**Bos taurus PSMB8 (Proteasome subunit beta type-8)**

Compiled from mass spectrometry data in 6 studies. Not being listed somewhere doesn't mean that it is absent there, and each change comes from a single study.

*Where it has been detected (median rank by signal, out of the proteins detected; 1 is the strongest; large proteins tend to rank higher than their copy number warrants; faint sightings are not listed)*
• submandibular gland [no. 860 of 3100 (1 study)]
• testis [no. 1200 of 4400 (1 study)]
• MDBK cells (Bos taurus with Caprine alphaherpesvirus 1) [no. 1400 of 3100 (1 study)]
• MDBK cells [no. 1500 of 3100 (1 study)]
• kidney [no. 3300 of 5200 (1 study)]

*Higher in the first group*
• estrous cycle day 8-12 vs day 5-7, in corpus luteum of German Fleckvieh dairy cows: 1.7x (n=8)

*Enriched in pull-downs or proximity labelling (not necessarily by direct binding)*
• anti-PA200 pull-down vs OX8 control antibody pull-down, in immunoprecipitates from bovine testis: 130x (n=4)
• MCP21 (anti-alpha2) pull-down vs OX8 control antibody pull-down, in immunoprecipitates from bovine testis: 380x (n=4)